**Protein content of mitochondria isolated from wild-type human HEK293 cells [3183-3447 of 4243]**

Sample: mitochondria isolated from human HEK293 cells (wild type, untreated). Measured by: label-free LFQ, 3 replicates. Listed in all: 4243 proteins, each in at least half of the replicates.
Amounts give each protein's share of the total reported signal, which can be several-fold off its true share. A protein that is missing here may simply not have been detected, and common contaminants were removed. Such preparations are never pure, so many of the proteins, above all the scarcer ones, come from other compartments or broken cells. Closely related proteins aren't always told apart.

| gene | accession | protein | share (ppm) | known location |
| --- | --- | --- | --- | --- |
| FREM2 | Q5SZK8 | FRAS1-related extracellular matrix protein 2 | 9.1 | cell membrane |
| ME1 | P48163 | NADP-dependent malic enzyme | 9.1 | cytoplasm |
| PRPS2 | P11908 | Ribose-phosphate pyrophosphokinase 2 | 9.1 |  |
| COPG1 | Q9Y678 | Coatomer subunit gamma-1 | 9.1 | cytoplasm and Golgi |
| TMEM161A | Q9NX61 | Transmembrane protein 161A | 9.1 | membrane |
| EEF1A2 | Q05639 | Elongation factor 1-alpha 2 | 9.1 | endoplasmic reticulum |
| LRCH1 | Q9Y2L9 | Leucine-rich repeat and calponin homology domain-containing protein 1 | 9.1 | cytoplasm |
| SLC7A6 | Q92536 | Y+L amino acid transporter 2 | 9.1 | cell membrane |
| PBXIP1 | Q96AQ6 | Pre-B-cell leukemia transcription factor-interacting protein 1 | 9.1 | cytoplasm and cytoskeleton |
| SMARCE1 | Q969G3 | SWI/SNF-related matrix-associated actin-dependent regulator of chromatin subfamily E member 1 | 9.1 | nucleus |
| TMED3 | Q9Y3Q3 | Transmembrane emp24 domain-containing protein 3 | 9 | endoplasmic reticulum and Golgi |
| PPP1R9B | Q96SB3 | Neurabin-2 | 9 | cytoplasm and cytoskeleton |
| WASF1 | Q92558 | Actin-binding protein WASF1 | 9 | cytoplasm and cytoskeleton |
| PPTC7 | Q8NI37 | Protein phosphatase PTC7 homolog | 9 | mitochondrion |
| CAST | P20810 | Calpastatin | 9 |  |
| NCEH1 | Q6PIU2 | Neutral cholesterol ester hydrolase 1 | 9 | cell membrane and microsome |
| CHMP4B | Q9H444 | Charged multivesicular body protein 4b | 9 | cytoplasm and cytosol |
| GULP1 | Q9UBP9 | PTB domain-containing engulfment adapter protein 1 | 9 | cytoplasm |
| CPSF2 | Q9P2I0 | Cleavage and polyadenylation specificity factor subunit 2 | 9 | nucleus |
| KLC4 | Q9NSK0 | Kinesin light chain 4 | 9 | cytoplasm and cytoskeleton |
| SEC23IP | Q9Y6Y8 | SEC23-interacting protein | 9 | cytoplasmic vesicle and copii-coated vesicle membrane |
| XPO5 | Q9HAV4 | Exportin-5 | 9 | nucleus and cytoplasm |
| RFC1 | P35251 | Replication factor C subunit 1 | 9 | nucleus |
| NAT14 | Q8WUY8 | Probable N-acetyltransferase 14 | 8.9 | membrane |
| NUDT12 | Q9BQG2 | NAD-capped RNA hydrolase NUDT12 | 8.9 | cytoplasm and peroxisome |
| VTI1A | Q96AJ9 | Vesicle transport through interaction with t-SNAREs homolog 1A | 8.9 | cytoplasmic vesicle and Golgi |
| YTHDF3 | Q7Z739 | YTH domain-containing family protein 3 | 8.9 | cytoplasm and cytosol |
| ATPSCKMT | Q6P4H8 | ATP synthase subunit C lysine N-methyltransferase | 8.9 | mitochondrion |
| KIF22 | Q14807 | Kinesin-like protein KIF22 | 8.9 | nucleus and cytoplasm |
| TRIP12 | Q14669 | E3 ubiquitin-protein ligase TRIP12 | 8.9 | nucleus and nucleoplasm |
| YIPF6 | Q96EC8 | Protein YIPF6 | 8.9 | Golgi |
| SEPHS1 | P49903 | Selenide, water dikinase 1 | 8.8 | cell membrane and nucleus |
| PHF6 | Q8IWS0 | PHD finger protein 6 | 8.8 | nucleus and nucleolus |
| RBM22 | Q9NW64 | Pre-mRNA-splicing factor RBM22 | 8.8 | nucleus and cytoplasm |
| MAN2A2 | P49641 | Alpha-mannosidase 2x | 8.8 | Golgi |
| RUSF1 | Q96GQ5 | RUS family member 1 | 8.8 | membrane |
| UBL4A | P11441 | Ubiquitin-like protein 4A | 8.8 | cytoplasm and cytosol |
| GHDC | Q8N2G8 | GH3 domain-containing protein | 8.8 | endoplasmic reticulum and nucleus |
| CALCOCO1 | Q9P1Z2 | Calcium-binding and coiled-coil domain-containing protein 1 | 8.7 | cytoplasm and nucleus |
| PLA2G15 | Q8NCC3 | Lysosomal phospholipase A and acyltransferase | 8.7 | lysosome and secreted |
| SLC25A14 | O95258 | Brain mitochondrial carrier protein 1 | 8.7 | mitochondrion |
| GSTP1 | P09211 | Glutathione S-transferase P | 8.7 | cytoplasm and mitochondrion |
| TCAF1 | Q9Y4C2 | TRPM8 channel-associated factor 1 | 8.7 | cell membrane |
| GALNT1 | Q10472 | Polypeptide N-acetylgalactosaminyltransferase 1 | 8.6 | Golgi and secreted |
| DIS3 | Q9Y2L1 | Exosome complex exonuclease RRP44 | 8.6 | cytoplasm and nucleus |
| RAD21 | O60216 | Double-strand-break repair protein rad21 homolog | 8.6 | nucleus and chromosome |
| EIF2A | Q9BY44 | Eukaryotic translation initiation factor 2A | 8.6 |  |
| NCBP1 | Q09161 | Nuclear cap-binding protein subunit 1 | 8.6 | nucleus and cytoplasm |
| CPSF3 | Q9UKF6 | Cleavage and polyadenylation specificity factor subunit 3 | 8.6 | nucleus |
| PWP1 | Q13610 | Periodic tryptophan protein 1 homolog | 8.6 | nucleus and nucleolus |
| STRBP | Q96SI9 | Spermatid perinuclear RNA-binding protein | 8.6 | cytoplasm |
| COMMD2 | Q86X83 | COMM domain-containing protein 2 | 8.6 | cytoplasm |
| VPS26B | Q4G0F5 | Vacuolar protein sorting-associated protein 26B | 8.5 | cytoplasm and membrane |
| SRRT | Q9BXP5 | Serrate RNA effector molecule homolog | 8.5 | nucleus and nucleoplasm |
| TENM3 | Q9P273 | Teneurin-3 | 8.5 | cell membrane and cell projection |
| TCEA1 | P23193 | Transcription elongation factor A protein 1 | 8.5 | nucleus |
| PREP | P48147 | Prolyl endopeptidase | 8.5 | cytoplasm |
| SPECC1L | Q69YQ0 | Cytospin-A | 8.5 | cytoplasm and cytoskeleton |
| SEC61A2 | Q9H9S3 | Protein transport protein Sec61 subunit alpha isoform 2 | 8.5 | endoplasmic reticulum |
| PSMG1 | O95456 | Proteasome assembly chaperone 1 | 8.5 | cytoplasm and endoplasmic reticulum |
| DHRS1 | Q96LJ7 | Dehydrogenase/reductase SDR family member 1 | 8.5 | endoplasmic reticulum |
| NCS1 | P62166 | Neuronal calcium sensor 1 | 8.5 | Golgi and postsynaptic density |
| GALNT11 | Q8NCW6 | Polypeptide N-acetylgalactosaminyltransferase 11 | 8.5 | Golgi |
| HAUS5 | O94927 | HAUS augmin-like complex subunit 5 | 8.5 | cytoplasm and cytoskeleton |
| WDR20 | Q8TBZ3 | WD repeat-containing protein 20 | 8.5 | cytoplasm and nucleus |
| SEC61G | P60059 | Protein transport protein Sec61 subunit gamma | 8.5 | endoplasmic reticulum |
| CCAR1 | Q8IX12 | Cell division cycle and apoptosis regulator protein 1 | 8.4 | cytoplasm and perinuclear region |
| BACC1 | Q8IXM2 | BPTF-associated chromatin complex component 1 | 8.4 | nucleus |
| RNF121 | Q9H920 | E3 ubiquitin ligase RNF121 | 8.4 | endoplasmic reticulum |
| ADH5 | P11766 | Alcohol dehydrogenase class-3 | 8.4 | cytoplasm |
| SCYL2 | Q6P3W7 | SCY1-like protein 2 | 8.4 | cytoplasmic vesicle and clathrin-coated vesicle |
| UCHL5 | Q9Y5K5 | Ubiquitin carboxyl-terminal hydrolase isozyme L5 | 8.4 | cytoplasm and nucleus |
| ATP7A | Q04656 | Copper-transporting ATPase 1 | 8.4 | Golgi and cell membrane |
| RAB33B | Q9H082 | Ras-related protein Rab-33B | 8.4 | Golgi and preautophagosomal structure membrane |
| ARL13B | Q3SXY8 | ADP-ribosylation factor-like protein 13B | 8.4 | cell projection and cilium membrane |
| PFN2 | P35080 | Profilin-2 | 8.4 | cytoplasm and cytoskeleton |
| UBXN8 | O00124 | UBX domain-containing protein 8 | 8.3 | endoplasmic reticulum |
| MORC2 | Q9Y6X9 | ATPase MORC2 | 8.3 | nucleus and cytoplasm |
| ELP1 | O95163 | Elongator complex protein 1 | 8.3 | cytoplasm and nucleus |
| CTBP2 | P56545 | C-terminal-binding protein 2 | 8.3 | nucleus and synapse |
| SMN1 | Q16637 | Survival motor neuron protein | 8.3 | nucleus and gem |
| ERG28 | Q9UKR5 | Ergosterol biosynthetic protein 28 homolog | 8.3 | endoplasmic reticulum |
| ZDHHC13 | Q8IUH4 | Palmitoyltransferase ZDHHC13 | 8.3 | Golgi and cytoplasmic vesicle membrane |
| SLC30A5 | Q8TAD4 | Proton-coupled zinc antiporter SLC30A5 | 8.3 | Golgi and cytoplasmic vesicle |
| SEC11C | Q9BY50 | Signal peptidase complex catalytic subunit SEC11C | 8.3 | endoplasmic reticulum |
| HSPA14 | Q0VDF9 | Heat shock 70 kDa protein 14 | 8.3 | cytoplasm and cytosol |
| MAT2B | Q9NZL9 | Methionine adenosyltransferase 2 subunit beta | 8.3 |  |
| FADS1 | O60427 | Acyl-CoA (8-3)-desaturase | 8.2 | endoplasmic reticulum and mitochondrion |
| EMG1 | Q92979 | Ribosomal RNA small subunit methyltransferase NEP1 | 8.2 | nucleus and nucleolus |
| POMGNT1 | Q8WZA1 | Protein O-linked-mannose beta-1,2-N-acetylglucosaminyltransferase 1 | 8.2 | Golgi |
| INF2 | Q27J81 | Inverted formin-2 | 8.2 | cytoplasm and perinuclear region |
| MON1B | Q7L1V2 | Vacuolar fusion protein MON1 homolog B | 8.2 |  |
| ISYNA1 | Q9NPH2 | Inositol-3-phosphate synthase 1 | 8.2 | cytoplasm |
| ORC3 | Q9UBD5 | Origin recognition complex subunit 3 | 8.1 | nucleus and chromosome |
| BCCIP | Q9P287 | BRCA2 and CDKN1A-interacting protein | 8.1 | nucleus and cytoplasm |
| DNAJC2 | Q99543 | DnaJ homolog subfamily C member 2 | 8.1 | nucleus and cytoplasm |
| PGLS | O95336 | 6-phosphogluconolactonase | 8.1 | cytoplasm |
| TMEM41A | Q96HV5 | Transmembrane protein 41A | 8.1 | membrane |
| UBTD2 | Q8WUN7 | Ubiquitin domain-containing protein 2 | 8.1 | cytoplasm |
| POMGNT2 | Q8NAT1 | Protein O-linked-mannose beta-1,4-N-acetylglucosaminyltransferase 2 | 8 | endoplasmic reticulum |
| SLC37A4 | O43826 | Glucose-6-phosphate exchanger SLC37A4 | 8 | endoplasmic reticulum |
| PQBP1 | O60828 | Polyglutamine-binding protein 1 | 8 | nucleus and cytoplasmic granule |
| RMC1 | Q96DM3 | Regulator of MON1-CCZ1 complex | 8 | lysosome and late endosome membrane |
| TMT1B | Q6UX53 | Thiol S-methyltransferase TMT1B | 8 | endoplasmic reticulum and lipid droplet |
| CSTF2 | P33240 | Cleavage stimulation factor subunit 2 | 7.9 | nucleus |
| NIBAN1 | Q9BZQ8 | Protein Niban 1 | 7.9 | cytoplasm and membrane |
| HMGCR | P04035 | 3-hydroxy-3-methylglutaryl-coenzyme A reductase | 7.9 | endoplasmic reticulum and peroxisome |
| PPP1R10 | Q96QC0 | Serine/threonine-protein phosphatase 1 regulatory subunit 10 | 7.9 | nucleus and chromosome |
| HAUS6 | Q7Z4H7 | HAUS augmin-like complex subunit 6 | 7.9 | cytoplasm and cytoskeleton |
| CYRIB | Q9NUQ9 | CYFIP-related Rac1 interactor B | 7.9 | membrane and mitochondrion |
| PPAN | Q9NQ55 | Suppressor of SWI4 1 homolog | 7.9 | nucleus and nucleolus |
| WDFY1 | Q8IWB7 | WD repeat and FYVE domain-containing protein 1 | 7.9 | early endosome |
| UBTF | P17480 | Nucleolar transcription factor 1 | 7.9 | nucleus and nucleolus |
| RPRD1B | Q9NQG5 | Regulation of nuclear pre-mRNA domain-containing protein 1B | 7.9 | nucleus |
| PSEN2 | P49810 | Presenilin-2 | 7.8 | endoplasmic reticulum and Golgi |
| LZTS2 | Q9BRK4 | Leucine zipper putative tumor suppressor 2 | 7.8 | cytoplasm and cytoskeleton |
| MAN1B1 | Q9UKM7 | Endoplasmic reticulum mannosyl-oligosaccharide 1,2-alpha-mannosidase | 7.8 | endoplasmic reticulum |
| DENND11 | A4D1U4 | DENN domain-containing protein 11 | 7.8 |  |
| NUDT1 | P36639 | Oxidized purine nucleoside triphosphate hydrolase | 7.8 | cytoplasm and cytosol |
| CEP290 | O15078 | Centrosomal protein of 290 kDa | 7.8 | cytoplasm and cytoskeleton |
| CHST14 | Q8NCH0 | Carbohydrate sulfotransferase 14 | 7.8 | Golgi |
| REEP2 | Q9BRK0 | Receptor expression-enhancing protein 2 | 7.8 | membrane |
| STX3 | Q13277 | Syntaxin-3 | 7.8 | apical cell membrane and nucleus |
| DBNL | Q9UJU6 | Drebrin-like protein | 7.8 | cytoplasm and cytoskeleton |
| TYK2 | P29597 | Non-receptor tyrosine-protein kinase TYK2 | 7.8 |  |
| ITFG1 | Q8TB96 | T-cell immunomodulatory protein | 7.8 | secreted and membrane |
| JAG2 | Q9Y219 | Protein jagged-2 | 7.8 | membrane |
| EXT2 | Q93063 | Exostosin-2 | 7.8 | Golgi and endoplasmic reticulum |
| SPECC1 | Q5M775 | Cytospin-B | 7.7 | nucleus and membrane |
| NID1 | P14543 | Nidogen-1 | 7.7 | secreted and extracellular space |
| HK2 | P52789 | Hexokinase-2 | 7.7 | mitochondrion and cytoplasm |
| THOC3 | Q96J01 | THO complex subunit 3 | 7.7 | nucleus |
| TXNL1 | O43396 | Thioredoxin-like protein 1 | 7.7 | cytoplasm and nucleus |
| POMT1 | Q9Y6A1 | Protein O-mannosyl-transferase 1 | 7.7 | endoplasmic reticulum |
| PRKAB1 | Q9Y478 | 5'-AMP-activated protein kinase subunit beta-1 | 7.7 |  |
| VAMP2 | P63027 | Vesicle-associated membrane protein 2 | 7.7 | cytoplasmic vesicle and secretory vesicle |
| GNG4 | P50150 | Guanine nucleotide-binding protein G(I)/G(S)/G(O) subunit gamma-4 | 7.7 | cell membrane |
| KPNA4 | O00629 | Importin subunit alpha-3 | 7.7 | cytoplasm and nucleus |
| CNOT2 | Q9NZN8 | CCR4-NOT transcription complex subunit 2 | 7.7 | cytoplasm and nucleus |
| ANXA7 | P20073 | Annexin A7 | 7.6 |  |
| VPS51 | Q9UID3 | Vacuolar protein sorting-associated protein 51 homolog | 7.6 | Golgi and recycling endosome |
| DNLZ | Q5SXM8 | DNL-type zinc finger protein | 7.6 | mitochondrion |
| ORC5 | O43913 | Origin recognition complex subunit 5 | 7.6 | nucleus and chromosome |
| BCAP29 | Q9UHQ4 | B-cell receptor-associated protein 29 | 7.6 | endoplasmic reticulum |
| CMBL | Q96DG6 | Carboxymethylenebutenolidase homolog | 7.6 | cytoplasm and cytosol |
| RPF2 | Q9H7B2 | Ribosome production factor 2 homolog | 7.6 | nucleus and nucleolus |
| SMARCD1 | Q96GM5 | SWI/SNF-related matrix-associated actin-dependent regulator of chromatin subfamily D member 1 | 7.6 | nucleus |
| PRPF38A | Q8NAV1 | Pre-mRNA-splicing factor 38A | 7.6 | nucleus |
| SNX18 | Q96RF0 | Sorting nexin-18 | 7.6 | endomembrane system and endosome membrane |
| NOCT | Q9UK39 | Nocturnin | 7.6 | cytoplasm and nucleus |
| FSTL1 | Q12841 | Follistatin-related protein 1 | 7.6 | secreted |
| GAN | Q9H2C0 | Gigaxonin | 7.6 | cytoplasm and cytoskeleton |
| FAM98A | Q8NCA5 | Protein FAM98A | 7.6 |  |
| VTI1B | Q9UEU0 | Vesicle transport through interaction with t-SNAREs homolog 1B | 7.5 | early endosome membrane and late endosome membrane |
| PIGX | Q8TBF5 | GPI alpha-1,4-mannosyltransferase I, stabilizing subunit | 7.5 | endoplasmic reticulum |
| EFHD1 | Q9BUP0 | EF-hand domain-containing protein D1 | 7.5 | mitochondrion |
| OS9 | Q13438 | Protein OS-9 | 7.5 | endoplasmic reticulum |
| ANP32E | Q9BTT0 | Acidic leucine-rich nuclear phosphoprotein 32 family member E | 7.5 | cytoplasm and nucleus |
| UBXN1 | Q04323 | UBX domain-containing protein 1 | 7.5 | cytoplasm |
| SLC25A28 | Q96A46 | Mitoferrin-2 | 7.5 | mitochondrion |
| MAP1S | Q66K74 | Microtubule-associated protein 1S | 7.5 | nucleus and cytoplasm |
| SHC1 | P29353 | SHC-transforming protein 1 | 7.5 | cytoplasm and cell junction |
| EOGT | Q5NDL2 | EGF domain-specific O-linked N-acetylglucosamine transferase | 7.5 | endoplasmic reticulum |
| WFS1 | O76024 | Wolframin | 7.5 | endoplasmic reticulum and cytoplasmic vesicle |
| MAPK3 | P27361 | Mitogen-activated protein kinase 3 | 7.4 | cytoplasm and nucleus |
| PPP3CA/PPP3CB | Q08209 | Protein phosphatase 3 catalytic subunit alpha | 7.4 | cytoplasm and cell membrane |
| PPIL4 | Q8WUA2 | Peptidyl-prolyl cis-trans isomerase-like 4 | 7.4 | nucleus |
| WDR18 | Q9BV38 | WD repeat-containing protein 18 | 7.4 | nucleus and nucleolus |
| SSX2IP | Q9Y2D8 | Afadin- and alpha-actinin-binding protein | 7.4 | cell junction and adherens junction |
| DDX23 | Q9BUQ8 | Probable ATP-dependent RNA helicase DDX23 | 7.4 | nucleus and chromosome |
| RTCA | O00442 | RNA 3'-terminal phosphate cyclase | 7.4 | nucleus and nucleoplasm |
| TAFAZZIN | Q16635 | Tafazzin | 7.4 | mitochondrion and cytoplasm |
| TCF25 | Q9BQ70 | Ribosome quality control complex subunit TCF25 | 7.3 | nucleus and cytoplasm |
| ADO | Q96SZ5 | 2-aminoethanethiol dioxygenase | 7.3 |  |
| PXMP2 | Q9NR77 | Peroxisomal membrane protein 2 | 7.3 | peroxisome |
| PACC1 | Q9H813 | Proton-activated chloride channel | 7.3 | cell membrane |
| ADCK2 | Q7Z695 | Uncharacterized aarF domain-containing protein kinase 2 | 7.3 | mitochondrion and membrane |
| HPS6 | Q86YV9 | BLOC-2 complex member HPS6 | 7.3 | microsome membrane and cytoplasm |
| ADNP | Q9H2P0 | Activity-dependent neuroprotector homeobox protein | 7.3 | nucleus and chromosome |
| PECR | Q9BY49 | Peroxisomal trans-2-enoyl-CoA reductase | 7.3 | peroxisome |
| MEAK7 | Q6P9B6 | MTOR-associated protein MEAK7 | 7.3 | membrane and cytoplasm |
| EEPD1 | Q7L9B9 | Endonuclease/exonuclease/phosphatase family domain-containing protein 1 | 7.3 |  |
| GLIPR2 | Q9H4G4 | Golgi-associated plant pathogenesis-related protein 1 | 7.3 | Golgi |
| APC | P25054 | Adenomatous polyposis coli protein | 7.2 | cell junction and adherens junction |
| PLEKHF1 | Q96S99 | Pleckstrin homology domain-containing family F member 1 | 7.2 | nucleus and cytoplasm |
| MKRN2 | Q9H000 | E3 ubiquitin-protein ligase makorin-2 | 7.2 | cytoplasm and nucleus |
| STRIP1 | Q5VSL9 | Striatin-interacting protein 1 | 7.2 | cytoplasm |
| SERAC1 | Q96JX3 | Protein SERAC1 | 7.2 | mitochondrion and endoplasmic reticulum |
| ELP3 | Q9H9T3 | Elongator complex protein 3 | 7.2 | cytoplasm and nucleus |
| ZFYVE16 | Q7Z3T8 | Zinc finger FYVE domain-containing protein 16 | 7.2 | cytoplasm and early endosome membrane |
| FAM234A | Q9H0X4 | Protein FAM234A | 7.2 | membrane |
| KRR1 | Q13601 | KRR1 small subunit processome component homolog | 7.2 | nucleus and nucleolus |
| SRI | P30626 | Sorcin | 7.2 | cytoplasm and sarcoplasmic reticulum membrane |
| RSPRY1 | Q96DX4 | RING finger and SPRY domain-containing protein 1 | 7.2 | secreted |
| MIB1 | Q86YT6 | E3 ubiquitin-protein ligase MIB1 | 7.2 | cytoplasm and cytoskeleton |
| GPR180 | Q86V85 | Integral membrane protein GPR180 | 7.1 | membrane |
| NHLRC3 | Q5JS37 | NHL repeat-containing protein 3 | 7.1 | secreted |
| MTAP | Q13126 | S-methyl-5'-thioadenosine phosphorylase | 7.1 | cytoplasm and nucleus |
| POLR2A | P24928 | DNA-directed RNA polymerase II subunit RPB1 | 7.1 | nucleus and cytoplasm |
| PSMB7 | Q99436 | Proteasome subunit beta type-7 | 7.1 | cytoplasm and nucleus |
| THBS1 | P07996 | Thrombospondin-1 | 7.1 | secreted and cell surface |
| CCAR2 | Q8N163 | Cell cycle and apoptosis regulator protein 2 | 7.1 | nucleus and cytoplasm |
| GNL2 | Q13823 | Nucleolar GTP-binding protein 2 | 7 | nucleus and nucleolus |
| PLXNA2 | O75051 | Plexin-A2 | 7 | cell membrane |
| RPRD1A | Q96P16 | Regulation of nuclear pre-mRNA domain-containing protein 1A | 7 | nucleus |
| GABARAP/GABARAPL1 | O95166 | Gamma-aminobutyric acid receptor-associated protein | 7 | cytoplasmic vesicle and autophagosome membrane |
| HYPK | Q9NX55 | Huntingtin-interacting protein K | 7 | nucleus and cytoplasm |
| PLRG1 | O43660 | Pleiotropic regulator 1 | 7 | nucleus |
| NUP50 | Q9UKX7 | Nuclear pore complex protein Nup50 | 7 | nucleus and nuclear pore complex |
| CTCF | P49711 | Transcriptional repressor CTCF | 7 | nucleus and nucleoplasm |
| ATL1 | Q8WXF7 | Atlastin-1 | 7 | endoplasmic reticulum and Golgi |
| BZW2 | Q9Y6E2 | eIF5-mimic protein 1 | 7 | cytoplasm |
| LYRM1 | O43325 | LYR motif-containing protein 1 | 7 | nucleus |
| TWSG1 | Q9GZX9 | Twisted gastrulation protein homolog 1 | 6.9 | secreted |
| DENND3 | A2RUS2 | DENN domain-containing protein 3 | 6.9 | cytoplasm |
| KLHL13 | Q9P2N7 | Kelch-like protein 13 | 6.9 |  |
| CA2 | P00918 | Carbonic anhydrase 2 | 6.9 | cytoplasm and cell membrane |
| FSD1 | Q9BTV5 | Fibronectin type III and SPRY domain-containing protein 1 | 6.9 | cytoplasm and cytoskeleton |
| MAP7 | Q14244 | Ensconsin | 6.9 | cytoplasm and perinuclear region |
| WDHD1 | O75717 | WD repeat and HMG-box DNA-binding protein 1 | 6.9 | nucleus and nucleoplasm |
| ANAPC7 | Q9UJX3 | Anaphase-promoting complex subunit 7 | 6.9 | cytoplasm and cytoskeleton |
| WDR36 | Q8NI36 | WD repeat-containing protein 36 | 6.9 | nucleus and nucleolus |
| GNPDA1 | P46926 | Glucosamine-6-phosphate deaminase 1 | 6.9 | cytoplasm |
| TRIP11 | Q15643 | Thyroid receptor-interacting protein 11 | 6.9 | Golgi and cytoplasm |
| CCDC138 | Q96M89 | Coiled-coil domain-containing protein 138 | 6.9 |  |
| SV2A | Q7L0J3 | Synaptic vesicle glycoprotein 2A | 6.9 | presynapse and cytoplasmic vesicle |
| PCLAF | Q15004 | PCNA-associated factor | 6.9 | nucleus and cytoplasm |
| ARSK | Q6UWY0 | Arylsulfatase K | 6.9 | secreted and lysosome |
| FBN2 | P35556 | Fibrillin-2 | 6.9 | secreted and extracellular space |
| BLOC1S2 | Q6QNY1 | Biogenesis of lysosome-related organelles complex 1 subunit 2 | 6.9 | cytoplasm and cytoskeleton |
| RPTOR | Q8N122 | Regulatory-associated protein of mTOR | 6.9 | lysosome and cytoplasm |
| ARFIP2 | P53365 | Arfaptin-2 | 6.9 | Golgi |
| DYNLL2 | Q96FJ2 | Dynein light chain 2, cytoplasmic | 6.9 | cytoplasm and cytoskeleton |
| HSBP1 | O75506 | Heat shock factor-binding protein 1 | 6.9 | nucleus |
| SPAG9 | O60271 | C-Jun-amino-terminal kinase-interacting protein 4 | 6.9 | cytoplasm and perinuclear region |
| ATP7B | P35670 | Copper-transporting ATPase 2 | 6.9 | Golgi and late endosome |
| SRSF2 | Q01130 | Serine/arginine-rich splicing factor 2 | 6.8 | nucleus and nucleoplasm |
| ERAP2 | Q6P179 | Endoplasmic reticulum aminopeptidase 2 | 6.8 | endoplasmic reticulum |
| PCNP | Q8WW12 | PEST proteolytic signal-containing nuclear protein | 6.8 | nucleus |
| CYP4X1 | Q8N118 | Cytochrome P450 4X1 | 6.8 | endoplasmic reticulum and microsome membrane |
| DHFR | P00374 | Dihydrofolate reductase | 6.8 | mitochondrion and cytoplasm |
| SLC7A11 | Q9UPY5 | Cystine/glutamate transporter | 6.8 | cell membrane and cell projection |
| SLC25A40 | Q8TBP6 | Mitochondrial glutathione transporter SLC25A40 | 6.8 | mitochondrion |
| FAS | P25445 | Tumor necrosis factor receptor superfamily member 6 | 6.8 | cell membrane and membrane raft |
| ULBP3 | Q9BZM4 | UL16-binding protein 3 | 6.8 | cell membrane |
| PLCB4 | Q15147 | 1-phosphatidylinositol 4,5-bisphosphate phosphodiesterase beta-4 | 6.8 | cell membrane |
| EPHB2 | P29323 | Ephrin type-B receptor 2 | 6.8 | cell membrane and cell projection |
| HNRNPH2 | P55795 | Heterogeneous nuclear ribonucleoprotein H2 | 6.8 | nucleus and nucleoplasm |
| GRIPAP1 | Q4V328 | GRIP1-associated protein 1 | 6.8 | early endosome membrane and recycling endosome membrane |
| MID1 | O15344 | E3 ubiquitin-protein ligase Midline-1 | 6.8 | cytoplasm and cytoskeleton |
| KIAA1671 | Q9BY89 | Uncharacterized protein KIAA1671 | 6.8 |  |
| DNTTIP2 | Q5QJE6 | Deoxynucleotidyltransferase terminal-interacting protein 2 | 6.8 | nucleus and nucleolus |
| POGZ | Q7Z3K3 | Pogo transposable element with ZNF domain | 6.7 | nucleus and chromosome |
| CNPY4 | Q8N129 | Protein canopy homolog 4 | 6.7 | secreted |
| WDR11 | Q9BZH6 | WD repeat-containing protein 11 | 6.7 | cytoplasm and cytoskeleton |
| FRYL | O94915 | Protein furry homolog-like | 6.7 |  |
| DNPEP | Q9ULA0 | Aspartyl aminopeptidase | 6.7 | cytoplasm |
| LANCL2 | Q9NS86 | LanC-like protein 2 | 6.7 | nucleus and cytoplasm |
| NACC1 | Q96RE7 | Nucleus accumbens-associated protein 1 | 6.7 | nucleus and cytoplasm |
| CLU | P10909 | Clusterin | 6.7 | secreted and cytoplasm |
| IFNGR1 | P15260 | Interferon gamma receptor 1 | 6.7 | cell membrane |
| NEDD4L | Q96PU5 | E3 ubiquitin-protein ligase NEDD4-like | 6.7 | cytoplasm and Golgi |
| NEDD1 | Q8NHV4 | Protein NEDD1 | 6.7 | cytoplasm and cytoskeleton |
| UTP14A | Q9BVJ6 | U3 small nucleolar RNA-associated protein 14 homolog A | 6.6 | nucleus and nucleolus |
| GAPVD1 | Q14C86 | GTPase-activating protein and VPS9 domain-containing protein 1 | 6.6 | membrane and endosome |